**Tyr-Thr**

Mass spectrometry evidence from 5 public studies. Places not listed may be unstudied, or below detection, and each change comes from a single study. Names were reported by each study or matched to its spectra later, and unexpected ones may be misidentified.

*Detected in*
jejunum lumen (Homo sapiens) — 1 study
intestinal lumen (Homo sapiens) — 1 study
stool (Homo sapiens) — 1 study
A549 cells (Homo sapiens) — 1 study
A549 cells (Homo sapiens with Rickettsia parkeri) — 1 study
cecal contents (Mus musculus) — 1 study
cecal contents (Mus musculus with Eggerthella lenta) — 1 study
large intestine contents (Mus musculus) — 1 study
large intestine contents (Mus musculus with Eggerthella lenta) — 1 study
small intestine contents (Mus musculus) — 1 study
small intestine contents (Mus musculus with Eggerthella lenta) — 1 study

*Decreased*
colorectal cancer vs healthy controls, in human feces: 3x (n=30)